== PLEKHA7 Pleckstrin homology domain containing A7, Bos taurus [A0A3Q1LRZ5] ==

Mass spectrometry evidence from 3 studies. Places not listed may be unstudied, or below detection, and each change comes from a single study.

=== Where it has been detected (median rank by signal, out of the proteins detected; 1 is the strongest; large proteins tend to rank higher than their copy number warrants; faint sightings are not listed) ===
- MDBK cells (Bos taurus with Caprine alphaherpesvirus 1) [#940 of 3100 (1 study)]
- MDBK cells [#1000 of 3100 (1 study)]
- arcuate nucleus [#1200 of 4300 (1 study)]
- kidney [#2900 of 5200 (1 study)]